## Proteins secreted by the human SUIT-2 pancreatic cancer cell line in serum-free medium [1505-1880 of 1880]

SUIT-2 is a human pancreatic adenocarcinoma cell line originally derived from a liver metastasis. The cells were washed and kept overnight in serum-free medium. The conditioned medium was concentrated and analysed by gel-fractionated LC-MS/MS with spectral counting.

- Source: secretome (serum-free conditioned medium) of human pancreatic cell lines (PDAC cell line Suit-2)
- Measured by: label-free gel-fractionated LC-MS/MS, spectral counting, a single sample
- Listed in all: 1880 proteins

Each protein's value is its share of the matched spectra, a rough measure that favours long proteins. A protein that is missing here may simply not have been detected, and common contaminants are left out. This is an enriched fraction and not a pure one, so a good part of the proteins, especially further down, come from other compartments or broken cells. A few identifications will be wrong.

| rank | gene name | name | amount (ppm) |
| --- | --- | --- | --- |
| 1505 | HAPLN3/HAPLN4 | Hyaluronan and proteoglycan link protein 3 | 86 |
| 1506 | POLE3 | DNA polymerase epsilon subunit 3 | 86 |
| 1507 | SOD2 | Superoxide dismutase [Mn], mitochondrial | 86 |
| 1508 | UBE2V2 | Ubiquitin-conjugating enzyme E2 variant 2 | 86 |
| 1509 | SF3B4 | Splicing factor 3B subunit 4 | 86 |
| 1510 | NCBP1 | Nuclear cap-binding protein subunit 1 | 86 |
| 1511 | CRLF1 | Cytokine receptor-like factor 1 | 86 |
| 1512 | ATP6V1G1/ATP6V1G2 | V-type proton ATPase subunit G 1 | 86 |
| 1513 | HDAC1 | Histone deacetylase 1 | 86 |
| 1514 | TMA7 | Translation machinery-associated protein 7 | 86 |
| 1515 | EXOSC4 | Exosome complex component RRP41 | 86 |
| 1516 | WDR48 | WD repeat-containing protein 48 | 86 |
| 1517 | CEP55 | Centrosomal protein of 55 kDa | 86 |
| 1518 | ISG15 | Ubiquitin-like protein ISG15 | 86 |
| 1519 | GPHN | Gephyrin | 86 |
| 1520 | IPO8 | Importin-8 | 86 |
| 1521 | HMGA1 | High mobility group protein HMG-I/HMG-Y | 86 |
| 1522 | POGLUT3 | Protein O-glucosyltransferase 3 | 86 |
| 1523 | RAB6A/RAB6C | Ras-related protein Rab-6A | 86 |
| 1524 | VPS26B | Vacuolar protein sorting-associated protein 26B | 86 |
| 1525 | PSMG1 | Proteasome assembly chaperone 1 | 86 |
| 1526 | AGO2 | Protein argonaute-2 | 86 |
| 1527 | SMAP | Small acidic protein | 86 |
| 1528 | GNB2 | Guanine nucleotide-binding protein G(I)/G(S)/G(T) subunit beta-2 | 86 |
| 1529 | TPM2 | Tropomyosin beta chain | 86 |
| 1530 | UBXN7 | UBX domain-containing protein 7 | 86 |
| 1531 | ATOX1 | Copper transport protein ATOX1 | 86 |
| 1532 | BID | BH3-interacting domain death agonist | 86 |
| 1533 | SECTM1 | Secreted and transmembrane protein 1 | 86 |
| 1534 | CSF1 | Macrophage colony-stimulating factor 1 | 86 |
| 1535 | AGO1 | Protein argonaute-1 | 86 |
| 1536 | PPP1CB | Serine/threonine-protein phosphatase PP1-beta catalytic subunit | 86 |
| 1537 | CSNK2B | Casein kinase II subunit beta | 86 |
| 1538 | GABARAP/GABARAPL1 | Gamma-aminobutyric acid receptor-associated protein | 86 |
| 1539 | AKAP12 | A-kinase anchor protein 12 | 86 |
| 1540 | COPS3 | COP9 signalosome complex subunit 3 | 86 |
| 1541 | BICD2 | Protein bicaudal D homolog 2 | 86 |
| 1542 | NDRG3 | Protein NDRG3 | 86 |
| 1543 | RCC1 | Regulator of chromosome condensation | 86 |
| 1544 | HDGFL2 | Hepatoma-derived growth factor-related protein 2 | 86 |
| 1545 | TOR3A | Torsin-3A | 86 |
| 1546 | KLK10 | Kallikrein-10 | 86 |
| 1547 | SNX5 | Sorting nexin-5 | 86 |
| 1548 | AP1B1 | AP-1 complex subunit beta-1 | 86 |
| 1549 | UBXN1 | UBX domain-containing protein 1 | 86 |
| 1550 | UCK2/UCK1 | Uridine-cytidine kinase 2 | 86 |
| 1551 | CHPF | Chondroitin sulfate synthase 2 | 86 |
| 1552 | EIF4G2 | Eukaryotic translation initiation factor 4 gamma 2 | 86 |
| 1553 | RPS26/RPS26P11 | Small ribosomal subunit protein eS26 | 86 |
| 1554 | SHISA2 | Protein shisa-2 homolog | 86 |
| 1555 | TIMP3 | Metalloproteinase inhibitor 3 | 86 |
| 1556 | SNRPB2 | U2 small nuclear ribonucleoprotein B'' | 86 |
| 1557 | ENSA/ARPP19 | Alpha-endosulfine | 86 |
| 1558 | RPL31 | Large ribosomal subunit protein eL31 | 86 |
| 1559 | KIRREL1 | Kin of IRRE-like protein 1 | 86 |
| 1560 | GGT3P/GGT1/GGT2P/… | Putative glutathione hydrolase 3 proenzyme | 86 |
| 1561 | NAA20 | N-alpha-acetyltransferase 20 | 86 |
| 1562 | FABP6 | Gastrotropin | 86 |
| 1563 | SAMHD1 | Deoxynucleoside triphosphate triphosphohydrolase SAMHD1 | 86 |
| 1564 | NELFB | Negative elongation factor B | 86 |
| 1565 | JAM3 | Junctional adhesion molecule C | 86 |
| 1566 | AKR1C2 | Aldo-keto reductase family 1 member C2 | 86 |
| 1567 | UAP1 | UDP-N-acetylhexosamine pyrophosphorylase | 86 |
| 1568 | SF3A2 | Splicing factor 3A subunit 2 | 86 |
| 1569 | TRMT112 | Multifunctional methyltransferase subunit TRM112-like protein | 86 |
| 1570 | PDS5A | Sister chromatid cohesion protein PDS5 homolog A | 86 |
| 1571 | SEMA6B | Semaphorin-6B | 86 |
| 1572 | FBP1 | Fructose-1,6-bisphosphatase 1 | 86 |
| 1573 | GDF11/MSTN | Growth/differentiation factor 11 | 86 |
| 1574 | PTPN23 | Tyrosine-protein phosphatase non-receptor type 23 | 86 |
| 1575 | NES | Nestin | 86 |
| 1576 | ASMTL | Probable bifunctional dTTP/UTP pyrophosphatase/methyltransferase protein | 86 |
| 1577 | IFI30 | Gamma-interferon-inducible lysosomal thiol reductase | 86 |
| 1578 | PWP1 | Periodic tryptophan protein 1 homolog | 86 |
| 1579 | LSM8 | U6 snRNA-associated Sm-like protein LSm8 | 86 |
| 1580 | IFT25 | Intraflagellar transport protein 25 homolog | 86 |
| 1581 | SNX1 | Sorting nexin-1 | 86 |
| 1582 | GBP1 | Guanylate-binding protein 1 | 86 |
| 1583 | ANP32E | Acidic leucine-rich nuclear phosphoprotein 32 family member E | 86 |
| 1584 | HGFAC | Hepatocyte growth factor activator serine protease | 86 |
| 1585 | NOLC1 | Nucleolar and coiled-body phosphoprotein 1 | 86 |
| 1586 | HMGN1 | Non-histone chromosomal protein HMG-14 | 86 |
| 1587 | METRN | Meteorin | 86 |
| 1588 | CFI | Complement factor I | 86 |
| 1589 | ITGA2 | Integrin alpha-2 | 86 |
| 1590 | BMP7 | Bone morphogenetic protein 7 | 86 |
| 1591 | MGAT2 | Alpha-1,6-mannosyl-glycoprotein 2-beta-N-acetylglucosaminyltransferase | 86 |
| 1592 | RBP1 | Retinol-binding protein 1 | 86 |
| 1593 | VAT1 | Synaptic vesicle membrane protein VAT-1 homolog | 86 |
| 1594 | CKAP5 | Cytoskeleton-associated protein 5 | 86 |
| 1595 | ASRGL1 | Isoaspartyl peptidase/L-asparaginase | 86 |
| 1596 | ATP6AP1 | V-type proton ATPase subunit S1 | 86 |
| 1597 | CPD | Carboxypeptidase D | 86 |
| 1598 | TKFC | Triokinase/FMN cyclase | 86 |
| 1599 | GNAS/GNAL | Guanine nucleotide-binding protein G(s) subunit alpha isoforms short | 86 |
| 1600 | RPS23 | Small ribosomal subunit protein uS12 | 86 |
| 1601 | CCAR2 | Cell cycle and apoptosis regulator protein 2 | 86 |
| 1602 | PDXP | Chronophin | 86 |
| 1603 | NCDN | Neurochondrin | 86 |
| 1604 | HEBP2 | Heme-binding protein 2 | 86 |
| 1605 | EDN1 | Endothelin-1 | 86 |
| 1606 | CADM1 | Cell adhesion molecule 1 | 86 |
| 1607 | UBE3A | Ubiquitin-protein ligase E3A | 86 |
| 1608 | MESD | LRP chaperone MESD | 86 |
| 1609 | EDF1 | Endothelial differentiation-related factor 1 | 86 |
| 1610 | FN3KRP | Ketosamine-3-kinase | 86 |
| 1611 | RPE/RPEL1 | Ribulose-phosphate 3-epimerase | 86 |
| 1612 | GABARAPL2 | Gamma-aminobutyric acid receptor-associated protein-like 2 | 86 |
| 1613 | CARHSP1 | Calcium-regulated heat-stable protein 1 | 86 |
| 1614 | DNAJC10 | DnaJ homolog subfamily C member 10 | 86 |
| 1615 | SRSF7 | Serine/arginine-rich splicing factor 7 | 86 |
| 1616 | ADAM17 | Disintegrin and metalloproteinase domain-containing protein 17 | 86 |
| 1617 | DDX46 | Probable ATP-dependent RNA helicase DDX46 | 86 |
| 1618 | RNF213 | E3 ubiquitin-protein ligase RNF213 | 86 |
| 1619 | RPL27A | Large ribosomal subunit protein uL15 | 86 |
| 1620 | GORASP2 | Golgi reassembly-stacking protein 2 | 86 |
| 1621 | PSMD10 | 26S proteasome non-ATPase regulatory subunit 10 | 86 |
| 1622 | BTF3 | Transcription factor BTF3 | 86 |
| 1623 | TUBB6 | Tubulin beta-6 chain | 86 |
| 1624 | TIGAR | Fructose-2,6-bisphosphatase TIGAR | 86 |
| 1625 | PYCARD | Apoptosis-associated speck-like protein containing a CARD | 86 |
| 1626 | PLBD1 | Phospholipase B-like 1 | 86 |
| 1627 | ZC3H15 | Zinc finger CCCH domain-containing protein 15 | 86 |
| 1628 | PIR | Pirin | 86 |
| 1629 | CFL2 | Cofilin-2 | 86 |
| 1630 | CPSF6 | Cleavage and polyadenylation specificity factor subunit 6 | 86 |
| 1631 | TCERG1 | Transcription elongation regulator 1 | 86 |
| 1632 | PAPOLA/PAPOLB/PAPOLG | Poly(A) polymerase alpha | 86 |
| 1633 | PBDC1 | Protein PBDC1 | 86 |
| 1634 | RAB4A | Ras-related protein Rab-4A | 86 |
| 1635 | NUP93 | Nuclear pore complex protein Nup93 | 86 |
| 1636 | GNL1 | Guanine nucleotide-binding protein-like 1 | 86 |
| 1637 | EFNB1 | Ephrin-B1 | 86 |
| 1638 | UACA | Uveal autoantigen with coiled-coil domains and ankyrin repeats | 86 |
| 1639 | HSPA12A | Heat shock 70 kDa protein 12A | 86 |
| 1640 | CCDC25 | Coiled-coil domain-containing protein 25 | 86 |
| 1641 | RAB5C | Ras-related protein Rab-5C | 86 |
| 1642 | BRCC3 | Lys-63-specific deubiquitinase BRCC36 | 86 |
| 1643 | AAMDC | Mth938 domain-containing protein | 86 |
| 1644 | HDDC2 | 5'-deoxynucleotidase HDDC2 | 86 |
| 1645 | HLA-B | HLA class I histocompatibility antigen, B alpha chain | 86 |
| 1646 | VPS29 | Vacuolar protein sorting-associated protein 29 | 86 |
| 1647 | CFH | Complement factor H | 86 |
| 1648 | UFC1 | Ubiquitin-fold modifier-conjugating enzyme 1 | 86 |
| 1649 | SPATS2L | SPATS2-like protein | 86 |
| 1650 | NNMT | Nicotinamide N-methyltransferase | 86 |
| 1651 | SNRPA1 | U2 small nuclear ribonucleoprotein A' | 86 |
| 1652 | SYNE2 | Nesprin-2 | 86 |
| 1653 | NT5C | 5'(3')-deoxyribonucleotidase, cytosolic type | 86 |
| 1654 | WDR5 | WD repeat-containing protein 5 | 86 |
| 1655 | MCM5 | DNA replication licensing factor MCM5 | 86 |
| 1656 | HPF1 | Histone PARylation factor 1 | 86 |
| 1657 | UBE2M | NEDD8-conjugating enzyme Ubc12 | 86 |
| 1658 | CDK5 | Cyclin-dependent kinase 5 | 86 |
| 1659 | RUFY1/RUFY3 | RUN and FYVE domain-containing protein 1 | 86 |
| 1660 | TNPO2 | Transportin-2 | 86 |
| 1661 | ENAH | Protein enabled homolog | 86 |
| 1662 | QTRT1 | Queuine tRNA-ribosyltransferase catalytic subunit 1 | 86 |
| 1663 | RPL13A/RPL13AP3 | Large ribosomal subunit protein uL13 | 86 |
| 1664 | LSM6 | U6 snRNA-associated Sm-like protein LSm6 | 86 |
| 1665 | ACP2 | Lysosomal acid phosphatase | 86 |
| 1666 | PHF5A | PHD finger-like domain-containing protein 5A | 86 |
| 1667 | PPP4C | Serine/threonine-protein phosphatase 4 catalytic subunit | 86 |
| 1668 | PDE12 | 2',5'-phosphodiesterase 12 | 86 |
| 1669 | CCS | Copper chaperone for superoxide dismutase | 86 |
| 1670 | ZW10 | Centromere/kinetochore protein zw10 homolog | 86 |
| 1671 | MOB4 | MOB-like protein phocein | 86 |
| 1672 | UBE2L6 | Ubiquitin/ISG15-conjugating enzyme E2 L6 | 86 |
| 1673 | BAG6 | Large proline-rich protein BAG6 | 65 |
| 1674 | ABRACL | Costars family protein ABRACL | 65 |
| 1675 | WBP11 | WW domain-binding protein 11 | 65 |
| 1676 | NOP16 | Nucleolar protein 16 | 65 |
| 1677 | RPL38 | Large ribosomal subunit protein eL38 | 65 |
| 1678 | DEK | Protein DEK | 65 |
| 1679 | CMTR1 | Cap-specific mRNA (nucleoside-2'-O-)-methyltransferase 1 | 65 |
| 1680 | RPL35A | Large ribosomal subunit protein eL33 | 65 |
| 1681 | SLC38A10 | Solute carrier family 38 member 10 | 65 |
| 1682 | AZGP1 | Zinc-alpha-2-glycoprotein | 65 |
| 1683 | B3GALT5 | Beta-1,3-galactosyltransferase 5 | 65 |
| 1684 | ENOSF1 | Mitochondrial enolase superfamily member 1 | 65 |
| 1685 | IKBKG | NF-kappa-B essential modulator | 65 |
| 1686 | CSNK2A2 | Casein kinase II subunit alpha' | 65 |
| 1687 | TIAL1 | Nucleolysin TIAR | 65 |
| 1688 | RPL37A/RPL37AP8 | Large ribosomal subunit protein eL43 | 65 |
| 1689 | PDGFB | Platelet-derived growth factor subunit B | 65 |
| 1690 | SRRM2 | Serine/arginine repetitive matrix protein 2 | 65 |
| 1691 | VNN2 | Pantetheine hydrolase VNN2 | 65 |
| 1692 | ARHGAP17 | Rho GTPase-activating protein 17 | 65 |
| 1693 | CKS2 | Cyclin-dependent kinases regulatory subunit 2 | 65 |
| 1694 | PQBP1 | Polyglutamine-binding protein 1 | 65 |
| 1695 | IGF2BP3/IGF2BP1 | Insulin-like growth factor 2 mRNA-binding protein 3 | 65 |
| 1696 | ARHGAP26 | Rho GTPase-activating protein 26 | 65 |
| 1697 | SMARCA5 | SWI/SNF-related matrix-associated actin-dependent regulator of chromatin subfamily A member 5 | 65 |
| 1698 | IPO11 | Importin-11 | 65 |
| 1699 | SHH/IHH | Sonic hedgehog protein | 65 |
| 1700 | CUL5 | Cullin-5 | 65 |
| 1701 | SRA1 | Steroid receptor RNA activator 1 | 65 |
| 1702 | CTNNBL1 | Beta-catenin-like protein 1 | 65 |
| 1703 | SUCO | SUN domain-containing ossification factor | 65 |
| 1704 | GXYLT1 | Glucoside xylosyltransferase 1 | 65 |
| 1705 | DYNC1LI2 | Cytoplasmic dynein 1 light intermediate chain 2 | 65 |
| 1706 | FAS | Tumor necrosis factor receptor superfamily member 6 | 65 |
| 1707 | UBE2E2/UBE2E3/UBE2E1 | Ubiquitin-conjugating enzyme E2 E2 | 65 |
| 1708 | PPIL4 | Peptidyl-prolyl cis-trans isomerase-like 4 | 65 |
| 1709 | RPL35 | Large ribosomal subunit protein uL29 | 65 |
| 1710 | SRSF6 | Serine/arginine-rich splicing factor 6 | 65 |
| 1711 | SLTM | SAFB-like transcription modulator | 65 |
| 1712 | ABHD14A | Protein ABHD14A | 65 |
| 1713 | HELLS | Lymphoid-specific helicase | 65 |
| 1714 | EXOSC7 | Exosome complex component RRP42 | 65 |
| 1715 | ALDH7A1 | Alpha-aminoadipic semialdehyde dehydrogenase | 65 |
| 1716 | SSU72 | RNA polymerase II subunit A C-terminal domain phosphatase SSU72 | 65 |
| 1717 | FEN1 | Flap endonuclease 1 | 65 |
| 1718 | INPP1 | Inositol polyphosphate 1-phosphatase | 65 |
| 1719 | IFI35 | Interferon-induced 35 kDa protein | 65 |
| 1720 | CAP2 | Adenylyl cyclase-associated protein 2 | 65 |
| 1721 | TRMT6 | tRNA (adenine(58)-N(1))-methyltransferase non-catalytic subunit TRM6 | 65 |
| 1722 | SHISA5 | Protein shisa-5 | 65 |
| 1723 | GNPDA2 | Glucosamine-6-phosphate deaminase 2 | 65 |
| 1724 | STRBP | Spermatid perinuclear RNA-binding protein | 65 |
| 1725 | TOP2A | DNA topoisomerase 2-alpha | 65 |
| 1726 | RPL36 | Large ribosomal subunit protein eL36 | 65 |
| 1727 | WDR82 | WD repeat-containing protein 82 | 65 |
| 1728 | PON2 | Serum paraoxonase/arylesterase 2 | 65 |
| 1729 | SUPT6H | Transcription elongation factor SPT6 | 65 |
| 1730 | CDK2 | Cyclin-dependent kinase 2 | 65 |
| 1731 | C12orf57 | Protein C10 | 65 |
| 1732 | UBE2C | Ubiquitin-conjugating enzyme E2 C | 65 |
| 1733 | DYNLT3 | Dynein light chain Tctex-type 3 | 65 |
| 1734 | COMT | Catechol O-methyltransferase | 65 |
| 1735 | UBL5 | Ubiquitin-like protein 5 | 65 |
| 1736 | RNF7 | RING-box protein 2 | 65 |
| 1737 | FAF1 | FAS-associated factor 1 | 65 |
| 1738 | YAP1 | Transcriptional coactivator YAP1 | 65 |
| 1739 | WDR55 | WD repeat-containing protein 55 | 65 |
| 1740 | GRWD1 | Glutamate-rich WD repeat-containing protein 1 | 65 |
| 1741 | PPM1A | Protein phosphatase 1A | 65 |
| 1742 | GINS4 | DNA replication complex GINS protein SLD5 | 65 |
| 1743 | LRP8 | Low-density lipoprotein receptor-related protein 8 | 65 |
| 1744 | CA12 | Carbonic anhydrase 12 | 65 |
| 1745 | TRIP13 | Pachytene checkpoint protein 2 homolog | 65 |
| 1746 | NDE1/NDEL1 | Nuclear distribution protein nudE homolog 1 | 65 |
| 1747 | EXOSC2 | Exosome complex component RRP4 | 65 |
| 1748 | CHSY3 | Chondroitin sulfate synthase 3 | 65 |
| 1749 | CWC15 | Spliceosome-associated protein CWC15 homolog | 65 |
| 1750 | DOHH | Deoxyhypusine hydroxylase | 65 |
| 1751 | VWA1 | von Willebrand factor A domain-containing protein 1 | 65 |
| 1752 | AIFM1 | Apoptosis-inducing factor 1, mitochondrial | 65 |
| 1753 | HMGN5 | High mobility group nucleosome-binding domain-containing protein 5 | 65 |
| 1754 | KIFBP | KIF-binding protein | 65 |
| 1755 | ATP1B1 | Sodium/potassium-transporting ATPase subunit beta-1 | 65 |
| 1756 | GALNT5 | Polypeptide N-acetylgalactosaminyltransferase 5 | 65 |
| 1757 | INPP4B | Inositol polyphosphate 4-phosphatase type II | 65 |
| 1758 | CCDC80 | Coiled-coil domain-containing protein 80 | 65 |
| 1759 | RPL11 | Large ribosomal subunit protein uL5 | 65 |
| 1760 | SZRD1 | SUZ RNA-binding domain-containing | 65 |
| 1761 | KYAT3 | Kynurenine--oxoglutarate transaminase 3 | 65 |
| 1762 | YLPM1 | YLP motif-containing protein 1 | 65 |
| 1763 | TPK1 | Thiamine pyrophosphokinase 1 | 65 |
| 1764 | APRT | Adenine phosphoribosyltransferase | 65 |
| 1765 | FAM107B | Protein FAM107B | 65 |
| 1766 | WDHD1 | WD repeat and HMG-box DNA-binding protein 1 | 65 |
| 1767 | DNAAF5 | Dynein axonemal assembly factor 5 | 65 |
| 1768 | LTBP1 | Latent-transforming growth factor beta-binding protein 1 | 65 |
| 1769 | ANGPTL4 | Angiopoietin-related protein 4 | 65 |
| 1770 | ACACA | Acetyl-CoA carboxylase 1 | 65 |
| 1771 | RAD23A | UV excision repair protein RAD23 homolog A | 65 |
| 1772 | BDH2 | Dehydrogenase/reductase SDR family member 6 | 65 |
| 1773 | FAM120A/FAM120A2P | Constitutive coactivator of PPAR-gamma-like protein 1 | 65 |
| 1774 | FERMT2 | Fermitin family homolog 2 | 65 |
| 1775 | GRIPAP1 | GRIP1-associated protein 1 | 65 |
| 1776 | TRA2A | Transformer-2 protein homolog alpha | 65 |
| 1777 | C11orf68 | UPF0696 protein C11orf68 | 65 |
| 1778 | PDGFRB | Platelet-derived growth factor receptor beta | 65 |
| 1779 | PLCG1 | 1-phosphatidylinositol 4,5-bisphosphate phosphodiesterase gamma-1 | 65 |
| 1780 | SNX6/SNX32 | Sorting nexin-6 | 65 |
| 1781 | HADH | Hydroxyacyl-coenzyme A dehydrogenase, mitochondrial | 65 |
| 1782 | NENF | Neudesin | 65 |
| 1783 | THRAP3 | Thyroid hormone receptor-associated protein 3 | 65 |
| 1784 | EIPR1 | EARP and GARP complex-interacting protein 1 | 65 |
| 1785 | AVP/OXT | Vasopressin-neurophysin 2-copeptin | 65 |
| 1786 | SDC1 | Syndecan-1 | 65 |
| 1787 | NXN | Nucleoredoxin | 65 |
| 1788 | TP53I3 | Quinone oxidoreductase PIG3 | 65 |
| 1789 | S100A8 | Protein S100-A8 | 65 |
| 1790 | CSNK2A1/CSNK2A3 | Casein kinase II subunit alpha | 65 |
| 1791 | SERPINI1 | Neuroserpin | 65 |
| 1792 | SUMO1 | Small ubiquitin-related modifier 1 | 65 |
| 1793 | ALDH1A1 | Aldehyde dehydrogenase 1A1 | 65 |
| 1794 | FXR1/FXR2 | RNA-binding protein FXR1 | 65 |
| 1795 | ARF4 | ADP-ribosylation factor 4 | 65 |
| 1796 | SMYD5 | Protein-lysine N-trimethyltransferase SMYD5 | 65 |
| 1797 | ARPC1A | Actin-related protein 2/3 complex subunit 1A | 65 |
| 1798 | SUPT5H | Transcription elongation factor SPT5 | 65 |
| 1799 | MATN2 | Matrilin-2 | 65 |
| 1800 | OSTF1 | Osteoclast-stimulating factor 1 | 65 |
| 1801 | EIF4A2 | Eukaryotic initiation factor 4A-II | 65 |
| 1802 | UBE2H | Ubiquitin-conjugating enzyme E2 H | 65 |
| 1803 | GYS1/GYS2 | Glycogen [starch] synthase, muscle | 65 |
| 1804 | PKP1 | Plakophilin-1 | 65 |
| 1805 | DYNLRB1/DYNLRB2 | Dynein light chain roadblock-type 1 | 65 |
| 1806 | MIX23 | Protein MIX23 | 65 |
| 1807 | BRK1 | Protein BRICK1 | 65 |
| 1808 | Mgu | Uroporphyrinogen-III synthase | 65 |
| 1809 | RTN4 | Reticulon-4 | 65 |
| 1810 | RPL34 | Large ribosomal subunit protein eL34 | 65 |
| 1811 | MATR3 | Matrin-3 | 65 |
| 1812 | NT5C3A | Cytosolic 5'-nucleotidase 3A | 65 |
| 1813 | SOD3 | Extracellular superoxide dismutase [Cu-Zn] | 65 |
| 1814 | UBL4A | Ubiquitin-like protein 4A | 65 |
| 1815 | NUDT4 | Diphosphoinositol polyphosphate phosphohydrolase 2 | 65 |
| 1816 | CPNE3/CPNE8/CPNE5/… | Copine-3 | 65 |
| 1817 | ANPEP | Aminopeptidase N | 65 |
| 1818 | CHMP4B | Charged multivesicular body protein 4b | 65 |
| 1819 | XIRP2 | Xin actin-binding repeat-containing protein 2 | 65 |
| 1820 | RAB21 | Ras-related protein Rab-21 | 65 |
| 1821 | CLEC3B | Tetranectin | 65 |
| 1822 | CP | Ceruloplasmin | 65 |
| 1823 | MSRA | Mitochondrial peptide methionine sulfoxide reductase | 65 |
| 1824 | TMSB10 | Thymosin beta-10 | 65 |
| 1825 | DCHS1 | Protocadherin-16 | 65 |
| 1826 | CFD | Complement factor D | 65 |
| 1827 | CNN2 | Calponin-2 | 65 |
| 1828 | MYOF | Myoferlin | 65 |
| 1829 | TACC2 | Transforming acidic coiled-coil-containing protein 2 | 65 |
| 1830 | CHMP5 | Charged multivesicular body protein 5 | 65 |
| 1831 | ADA | Adenosine deaminase | 65 |
| 1832 | CRABP2 | Cellular retinoic acid-binding protein 2 | 65 |
| 1833 | UCHL1 | Ubiquitin carboxyl-terminal hydrolase isozyme L1 | 65 |
| 1834 | CNOT9 | CCR4-NOT transcription complex subunit 9 | 65 |
| 1835 | SEC23IP | SEC23-interacting protein | 65 |
| 1836 | GUK1 | Guanylate kinase | 65 |
| 1837 | CD81 | CD81 antigen | 65 |
| 1838 | EHD4 | EH domain-containing protein 4 | 65 |
| 1839 | UBE2D3 | Ubiquitin-conjugating enzyme E2 D3 | 65 |
| 1840 | SLK | STE20-like serine/threonine-protein kinase | 65 |
| 1841 | POLR2H | DNA-directed RNA polymerases I, II, and III subunit RPABC3 | 65 |
| 1842 | PGRMC1 | Membrane-associated progesterone receptor component 1 | 65 |
| 1843 | TNFRSF1A | Tumor necrosis factor receptor superfamily member 1A | 65 |
| 1844 | ARL3 | ADP-ribosylation factor-like protein 3 | 65 |
| 1845 | MARS1 | Methionine--tRNA ligase, cytoplasmic | 65 |
| 1846 | FAM50A | Protein FAM50A | 65 |
| 1847 | FIS1 | Mitochondrial fission 1 protein | 65 |
| 1848 | WBP2 | WW domain-binding protein 2 | 65 |
| 1849 | PRKDC | DNA-dependent protein kinase catalytic subunit | 65 |
| 1850 | GINS3 | DNA replication complex GINS protein PSF3 | 65 |
| 1851 | NPLOC4 | Nuclear protein localization protein 4 homolog | 65 |
| 1852 | RABGAP1 | Rab GTPase-activating protein 1 | 65 |
| 1853 | LMAN1 | Protein ERGIC-53 | 65 |
| 1854 | GIPC1 | PDZ domain-containing protein GIPC1 | 65 |
| 1855 | MAP1B | Microtubule-associated protein 1B | 65 |
| 1856 | RALA | Ras-related protein Ral-A | 65 |
| 1857 | RAB2A | Ras-related protein Rab-2A | 65 |
| 1858 | SCPEP1 | Retinoid-inducible serine carboxypeptidase | 65 |
| 1859 | AK3 | GTP:AMP phosphotransferase AK3, mitochondrial | 65 |
| 1860 | LAMP1 | Lysosome-associated membrane glycoprotein 1 | 65 |
| 1861 | DDX5 | Probable ATP-dependent RNA helicase DDX5 | 65 |
| 1862 | PFDN4 | Prefoldin subunit 4 | 65 |
| 1863 | SCRN2 | Secernin-2 | 65 |
| 1864 | CHMP1A | Charged multivesicular body protein 1a | 65 |
| 1865 | SEPTIN8 | Septin-8 | 65 |
| 1866 | GET3 | ATPase GET3 | 65 |
| 1867 | ASAH1 | Acid ceramidase | 65 |
| 1868 | MOB1A/MOB1B | MOB kinase activator 1A | 65 |
| 1869 | PPIE | Peptidyl-prolyl cis-trans isomerase E | 65 |
| 1870 | NR2C2AP | Nuclear receptor 2C2-associated protein | 65 |
| 1871 | LRRC59 | Leucine-rich repeat-containing protein 59 | 65 |
| 1872 | NUDCD2 | NudC domain-containing protein 2 | 65 |
| 1873 | ADRM1 | Proteasomal ubiquitin receptor ADRM1 | 65 |
| 1874 | TOP1/TOP1MT | DNA topoisomerase 1 | 65 |
| 1875 | PPP3CA/PPP3CC | Protein phosphatase 3 catalytic subunit alpha | 65 |
| 1876 | PPP1R2B/PPP1R2 | Protein phosphatase inhibitor 2 family member B | 65 |
| 1877 | CAPN2 | Calpain-2 catalytic subunit | 65 |
| 1878 | PCID2 | PCI domain-containing protein 2 | 65 |
| 1879 | ENY2 | Transcription and mRNA export factor ENY2 | 65 |
| 1880 | DNAJC2 | DnaJ homolog subfamily C member 2 | 65 |